STOML2, Stomatin-like protein 2, mitochondrial, Bos taurus

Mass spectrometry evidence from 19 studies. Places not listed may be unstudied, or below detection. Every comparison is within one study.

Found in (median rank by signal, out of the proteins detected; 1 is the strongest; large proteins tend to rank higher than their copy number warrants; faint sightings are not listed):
* 4-6 cell embryo; rank 57 of 1600 (1 study)
* embryo; rank 65 of 1700 (1 study)
* 8-12 cell embryo; rank 69 of 1600 (1 study)
* blastocyst; rank 220 of 2200 (2 studies, 81 to 350)
* granulosa cells; rank 570 of 4100 (1 study)
* cumulus cells; rank 560 of 2100 (1 study)
* testis; rank 830 of 4400 (1 study)
* MDBK cells; rank 810 of 3100 (1 study)
* kidney; rank 1100 of 5200 (1 study)
* MDBK cells (Bos taurus with Caprine alphaherpesvirus 1); rank 830 of 3100 (1 study)
* oocytes; rank 370 of 560 (1 study)
* liver; rank 470 of 720 (1 study)
* sperm; rank 760 of 1700 (3 studies, 490 to 800)
* arcuate nucleus; rank 1400 of 4300 (1 study)
* rumen epithelium; rank 1500 of 3000 (1 study)
* anterior pituitary; rank 1800 of 3800 (1 study)
* myoblasts; rank 2100 of 4800 (1 study)

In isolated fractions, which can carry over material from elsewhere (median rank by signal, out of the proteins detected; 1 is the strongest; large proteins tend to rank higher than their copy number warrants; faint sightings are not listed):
* heart, mitochondria; rank 280 of 3500 (1 study)
* rod outer segments, membranes; rank 770 of 2900 (1 study)